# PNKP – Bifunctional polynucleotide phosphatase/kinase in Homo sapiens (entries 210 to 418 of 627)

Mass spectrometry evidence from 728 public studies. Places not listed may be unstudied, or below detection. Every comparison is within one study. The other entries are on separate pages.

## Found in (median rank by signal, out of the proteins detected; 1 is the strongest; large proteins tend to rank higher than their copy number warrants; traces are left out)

- KG-1a cells  no. 2700 of 6000 (1 study)
- neutrophils  no. 2000 of 3100 (4 studies, 1600 to 2500)
- Huh7 cells  no. 3000 of 7600 (7 studies, 2600 to 4000)
- NB1 cells  no. 3200 of 8300 (2 studies, 2900 to 3500)
- NBL-S cells  no. 2200 of 3900 (1 study)
- A431 cells  no. 3100 of 7900 (3 studies, 2700 to 4600)
- THP-1 cells  no. 2700 of 5900 (10 studies, middle half 2300 to 3300)
- HUVEC  no. 3100 of 7500 (4 studies, 2400 to 3900)
- RD cells  no. 3100 of 7700 (2 studies, 2900 to 3400)
- KMS-34 cells  no. 2400 of 4700 (1 study)
- HCCLM3 cells  no. 2700 of 5800 (1 study)
- Capan-2 cells  no. 2500 of 4900 (1 study)
- iPSC-derived cardiomyocytes  no. 2800 of 6400 (4 studies, 1700 to 3200)
- jejunal enteroids  no. 2900 of 6700 (1 study)
- H460 cells  no. 2900 of 6500 (1 study)
- mammary epithelial and breast cancer cell lines  no. 2300 of 4300 (1 study)
- U1 cells (Homo sapiens with Human immunodeficiency virus 1)  no. 2900 of 6400 (1 study)
- Huh-7 Lunet cells  no. 1900 of 2700 (1 study)
- brain organoids (Homo sapiens with Oropouche virus)  no. 2600 of 5200 (1 study)
- IGROV1 cells  no. 2600 of 5200 (1 study)
- SW620 cells  no. 3000 of 6800 (3 studies, 2700 to 3200)
- bone marrow mesenchymal stem cells  no. 3000 of 7100 (1 study)
- NALM-6 cells  no. 3300 of 8100 (1 study)
- pluripotent stem cell-derived neurons  no. 2300 of 4100 (1 study)
- brain endothelial cells  no. 3300 of 8500 (1 study)
- NCI-H660 cells  no. 3500 of 9500 (1 study)
- iPSC-derived endothelial cells  no. 3000 of 6700 (1 study)
- monocytes  no. 2100 of 3400 (2 studies, 1900 to 2300)
- Mono-Mac-6 cells  no. 2800 of 6000 (1 study)
- HEL cells  no. 2700 of 5500 (1 study)
- SK-OV-3 cells  no. 2400 of 4400 (2 studies, 1700 to 3100)
- BE(2)-C cells  no. 3200 of 7400 (1 study)
- Huh7 cells (Homo sapiens with SARS coronavirus)  no. 2900 of 6500 (1 study)
- A549 cells (Homo sapiens with Influenza B virus)  no. 2700 of 5300 (1 study)
- cerebral organoids  no. 2900 of 6500 (6 studies, 1600 to 3900)
- OVCAR-8 cells  no. 2900 of 6300 (2 studies)
- K562 cells  no. 3100 of 7000 (15 studies, middle half 2800 to 3200)
- HaCaT cells  no. 3400 of 8400 (3 studies, 2600 to 3900)
- OCI-AML2 cells  no. 2700 of 5200 (2 studies, 2100 to 3200)
- iPSC-derived cardiomyocyte differentiation culture  no. 2400 of 4400 (1 study)
- lung adenocarcinoma cells  no. 3100 of 7100 (2 studies, 2900 to 3300)
- adrenal gland  no. 3100 of 6900 (2 studies, 2700 to 3500)
- skin fibroblasts  no. 2800 of 5700 (3 studies, 2700 to 4900)
- DKFZ-BT66 cells  no. 2800 of 5700 (1 study)
- kidney endothelial cells  no. 3400 of 8500 (1 study)
- A549 cells (Homo sapiens with Influenza A virus)  no. 3400 of 8600 (3 studies, 2400 to 4500)
- VCaP cells  no. 3000 of 6300 (2 studies, 2300 to 3600)
- lung tumor  no. 3000 of 6600 (3 studies, 2800 to 3600)
- Caco-2 cells  no. 2700 of 5200 (5 studies, 1900 to 3400)
- DLD-1 cells  no. 2400 of 4200 (8 studies, middle half 2300 to 2800)
- low-density neutrophils  no. 2100 of 3200 (1 study)
- MNT-1 cells  no. 2900 of 5800 (2 studies, 2100 to 3600)
- dermal microvascular endothelial cells  no. 3100 of 6700 (2 studies)
- aortic endothelial cells  no. 3500 of 8600 (1 study)
- A549-ACE2 cells (Homo sapiens with Severe acute respiratory syndrome coronavirus 2)  no. 2900 of 6000 (2 studies, 2400 to 3500)
- PLB-985 cells  no. 2900 of 5900 (1 study)
- HCT116 cells  no. 3100 of 6700 (19 studies, middle half 2600 to 3600)
- A549 cells (Homo sapiens with Severe acute respiratory syndrome coronavirus 2)  no. 2900 of 6000 (2 studies, 2700 to 3100)
- neural stem cells  no. 3500 of 8400 (2 studies, 3200 to 3700)
- DU145 cells  no. 2900 of 6000 (1 study)
- brain microvascular endothelial cells  no. 2700 of 5100 (4 studies, 2600 to 3000)
- A375 cells  no. 3000 of 6100 (11 studies, middle half 2400 to 3200)
- HFFF2 cells  no. 3100 of 6700 (1 study)
- iPSC-derived microglia  no. 3100 of 6700 (2 studies, 2900 to 3400)
- UPMD2 cells  no. 2100 of 3200 (1 study)
- DAOY cells  no. 2900 of 5900 (2 studies, 2800 to 3100)
- OE33 cells  no. 2600 of 4600 (2 studies, 1700 to 3400)
- choroid plexus organoids  no. 3000 of 6300 (1 study)
- glioblastoma cells  no. 3200 of 7200 (3 studies, 2800 to 3600)
- kidney organoids  no. 2400 of 3800 (2 studies, 2000 to 2700)
- SKOV3-IP1 cells  no. 3000 of 6300 (1 study)
- 22Rv1 cells  no. 2800 of 5200 (7 studies, 1500 to 3500)
- iPSC-derived retinal pigment epithelium  no. 3300 of 7600 (1 study)
- monocyte-derived macrophages  no. 2900 of 5700 (3 studies, 2200 to 3600)
- T-REx-293 cells  no. 3600 of 8900 (1 study)
- A549-ACE2 cells  no. 3000 of 6000 (2 studies, 2200 to 3800)
- exocrine pancreas parenchyma  no. 3000 of 5900 (1 study)
- gastric cancer cell lines  no. 3300 of 7500 (1 study)
- lung endothelial cells  no. 3600 of 8500 (1 study)
- regulatory T cells  no. 2200 of 3100 (1 study)
- HEK293 cells  no. 3300 of 7200 (25 studies, middle half 2700 to 3600)
- T cells  no. 2700 of 4800 (4 studies, 1900 to 3000)
- SCC13 cells  no. 2600 of 4400 (1 study)
- germinal vesicle oocytes  no. 3000 of 6000 (1 study)
- Ewing sarcoma cells  no. 3300 of 7300 (1 study)
- iPSC-derived astrocytes (Homo sapiens with JC polyomavirus)  no. 3400 of 7600 (1 study)
- pancreatic tumor  no. 3500 of 8200 (2 studies, 3400 to 3700)
- Flp-In 293 cells  no. 3400 of 7700 (1 study)
- colorectal tumor  no. 3300 of 7000 (2 studies, 2600 to 3900)
- ovarian carcinoma  no. 2600 of 4400 (1 study)
- THP-1 cells (Homo sapiens with Semliki Forest virus)  no. 2800 of 4900 (1 study)
- articular chondrocytes  no. 3300 of 7200 (1 study)
- HepG2 cells  no. 3500 of 7800 (11 studies, middle half 3100 to 3600)
- CD4+ CAR-T cells  no. 2800 of 5100 (1 study)
- BT-20 cells  no. 3500 of 8100 (1 study)
- MEL202 R625G-DEG cells  no. 3500 of 7900 (1 study)
- pancreatic islets  no. 3000 of 5800 (2 studies, 2600 to 3400)
- hTERT RPE-1 cells  no. 3500 of 7800 (2 studies, 3300 to 3600)
- cancer-associated fibroblasts  no. 3200 of 6700 (2 studies, 3200 to 3300)
- midbrain organoids  no. 3100 of 6300 (1 study)
- fibroblasts  no. 3400 of 7300 (3 studies, 2300 to 3700)
- OECM-1 cells  no. 3200 of 6700 (1 study)
- iPSC-derived astrocytes  no. 3300 of 6900 (3 studies, 3000 to 4400)
- liver  no. 3100 of 6200 (4 studies, 1500 to 4800)
- kidney tubular epithelial cells  no. 3800 of 9200 (1 study)
- HLE-B3 cells  no. 2700 of 4600 (1 study)
- CD34+ bone marrow cells  no. 2500 of 4100 (1 study)
- osteosarcoma cells  no. 3300 of 7100 (1 study)
- KCNR cells  no. 3700 of 8700 (1 study)
- JJN-3 cells  no. 3700 of 8400 (1 study)
- cortical organoids  no. 2800 of 4900 (4 studies, 2200 to 3400)
- LUHMES cells  no. 2800 of 4700 (2 studies, 2300 to 3300)
- induced regulatory T cells  no. 2400 of 3500 (1 study)
- pancreatic cancer cells  no. 3400 of 7000 (2 studies)
- skin  no. 2900 of 5200 (3 studies, 2700 to 3300)
- iPSC-derived macrophages  no. 3400 of 7200 (2 studies, 2400 to 4500)
- synovial membrane  no. 3400 of 7000 (1 study)
- retinal pigment epithelium  no. 3400 of 7100 (1 study)
- EOL-1 cells  no. 3100 of 5900 (1 study)
- patient-derived glioblastoma cells  no. 2600 of 4100 (1 study)
- HFF-1 cells  no. 3500 of 7200 (2 studies, 3000 to 3900)
- intestinal epithelial cell monolayers  no. 3000 of 5500 (1 study)
- MelJuSo cells  no. 3300 of 6700 (1 study)
- umbilical vein endothelial cells  no. 3100 of 5900 (3 studies, 1800 to 3200)
- iPSC-derived cortical neurons  no. 3000 of 5500 (2 studies, 2800 to 3200)
- MOLM-13 cells  no. 3600 of 7600 (2 studies, 3200 to 3900)
- hematopoietic stem cells  no. 2400 of 3500 (1 study)
- lung microvascular endothelial cells  no. 2800 of 4600 (1 study)
- H441 cells  no. 3600 of 7700 (2 studies, 3600 to 3700)
- AMO-1 cells  no. 2600 of 3900 (2 studies, 1700 to 3500)
- Mast97 cells  no. 3900 of 8700 (1 study)
- CaOV3 cells  no. 3000 of 5000 (1 study)
- breast  no. 3400 of 6600 (2 studies, 2600 to 4200)
- SNU-C5 cells (Homo sapiens with Escherichia coli)  no. 4000 of 9100 (1 study)
- ML-2 cells  no. 3200 of 5800 (1 study)
- SW1463 cells  no. 3900 of 8600 (1 study)
- UT-7 cells  no. 3200 of 5900 (1 study)
- LOUCY cells  no. 2500 of 3600 (1 study)
- transplanted colon organoids  no. 2900 of 4700 (1 study)
- HEK293T cells (Homo sapiens with Severe acute respiratory syndrome coronavirus 2)  no. 3000 of 5200 (1 study)
- liver endothelial cells  no. 3900 of 8400 (1 study)
- EA.hy926 cells  no. 3700 of 7900 (2 studies, 3100 to 4400)
- endothelial cells  no. 2800 of 4300 (1 study)
- iPSC-derived midbrain progenitor cells  no. 3500 of 6700 (1 study)
- SK-N-BE(2) cells  no. 3500 of 6800 (2 studies, 3400 to 3500)
- MCF10A cells  no. 3600 of 7300 (4 studies, 3200 to 4600)
- iPSC-derived dopaminergic neurons  no. 4000 of 8800 (1 study)
- NIH:OVCAR-3 cells  no. 3000 of 4900 (1 study)
- OKF6/TERT1 cells  no. 2700 of 4100 (1 study)
- tonsil  no. 3000 of 5000 (1 study)
- colon  no. 2800 of 4400 (5 studies, 1500 to 4100)
- Kasumi-1 cells  no. 3300 of 5900 (1 study)
- HepAD38 cells  no. 2800 of 4400 (1 study)
- AML cells  no. 3300 of 5800 (4 studies, 2300 to 4500)
- rectal cancer  no. 2700 of 4000 (1 study)
- SNU-C5 cells  no. 3900 of 8000 (1 study)
- OV81.2 cells  no. 3700 of 7200 (1 study)
- hepatocytes  no. 3100 of 5200 (1 study)
- OCI-AML5 cells  no. 3300 of 5900 (1 study)
- pancreatic neuroendocrine neoplasm  no. 3600 of 7000 (1 study)
- Ramos cells  no. 3500 of 6600 (3 studies, 3100 to 3800)
- HEK293T cells  no. 3700 of 7000 (22 studies, middle half 3000 to 4100)
- NCI-H2030 cells  no. 3500 of 6200 (1 study)
- AsPC-1 cells  no. 2800 of 4000 (1 study)
- SW1990 cells  no. 3700 of 7000 (1 study)
- MAST109 cells  no. 4100 of 8700 (1 study)
- differentiated neural progenitor cells  no. 3400 of 5900 (1 study)
- trophoblast stem cells  no. 3200 of 5200 (2 studies, 2900 to 3500)
- ME-1 cells  no. 3400 of 5800 (1 study)
- SEM cells  no. 4000 of 8100 (1 study)
- K029A cells  no. 3600 of 6600 (1 study)
- MCF7 and T47D cells  no. 3800 of 7400 (1 study)
- A549-ACE2 cells (Homo sapiens with Severe acute respiratory syndrome-related coronavirus)  no. 3400 of 5700 (1 study)
- synovial fibroblasts  no. 3400 of 6000 (1 study)
- cardiac organoids  no. 3200 of 5200 (2 studies, 2200 to 4200)
- THP-1 macrophages  no. 3300 of 5500 (5 studies, 1300 to 3700)
- bone marrow mesenchymal stromal cells  no. 3400 of 5800 (1 study)
- mesenchymal stem cells  no. 3700 of 6900 (2 studies, 3300 to 4100)
- H4 cells  no. 3200 of 5100 (1 study)
- bronchial epithelial cells  no. 3300 of 5500 (1 study)
- OVCAR-3 cells  no. 4200 of 8700 (2 studies, 3700 to 4600)
- cultured adipocytes  no. 3500 of 6000 (1 study)
- HFF-1 cells (Homo sapiens with Human betaherpesvirus 5)  no. 3200 of 5100 (1 study)
- kidney cortex  no. 3500 of 6200 (1 study)
- blood outgrowth endothelial cells  no. 4100 of 8300 (1 study)
- liver sinusoidal endothelial cells  no. 3700 of 6800 (1 study)
- HMC3 cells  no. 4100 of 8100 (2 studies, 3900 to 4200)
- MM6 cells  no. 3500 of 5900 (1 study)
- LS174T cells  no. 3500 of 6000 (1 study)
- Huh7 cells (Homo sapiens with Severe acute respiratory syndrome coronavirus 2)  no. 4000 of 7600 (1 study)
- BLM cells  no. 4000 of 7700 (1 study)
- vertebra bone marrow  no. 3400 of 5400 (1 study)
- liver metastasis  no. 3800 of 7000 (1 study)
- HCT-15 cells  no. 3500 of 5900 (2 studies, 3200 to 3800)
- 293T cells  no. 4000 of 7600 (1 study)
- SNU-423 cells  no. 3700 of 6600 (1 study)
- OCI-AML3 cells  no. 3300 of 5200 (2 studies, 2800 to 3800)
- 293T cells (Homo sapiens with Severe acute respiratory syndrome coronavirus 2)  no. 4000 of 7600 (1 study)
- SCaBER cells  no. 3400 of 5400 (1 study)
- KM12L4a cells  no. 3400 of 5600 (1 study)
- patient-derived tumoroids  no. 3700 of 6600 (1 study)
- PL-21 cells  no. 3500 of 5700 (1 study)
- MIA PaCa-2 cells  no. 3600 of 6100 (7 studies, 3200 to 4100)
- cardiac endothelial cells  no. 4200 of 8400 (1 study)
- HUVEC-CS cells  no. 3600 of 5900 (1 study)
- OV231 cells  no. 3900 of 7200 (1 study)
- GAMG cells  no. 4000 of 7400 (1 study)
- NB4 cells  no. 3600 of 6000 (1 study)
- EGI-1 cells  no. 3500 of 5800 (1 study)